Title: Danio rerio dhrs13a.1, Dehydrogenase/reductase (SDR family) member 13a, tandem duplicate 1

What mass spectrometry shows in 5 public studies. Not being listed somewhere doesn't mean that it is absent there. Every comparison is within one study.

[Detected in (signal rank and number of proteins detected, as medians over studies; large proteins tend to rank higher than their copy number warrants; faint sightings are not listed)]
- liver	#660 of 5200 (1 study)
- larva	#2100 of 6000 (1 study)
- gastrointestinal tract	#1100 of 1700 (1 study)
- larval trunk	#2900 of 6800 (1 study)
- ventricle	#2700 of 5000 (1 study)
- atrium	#2800 of 5300 (1 study)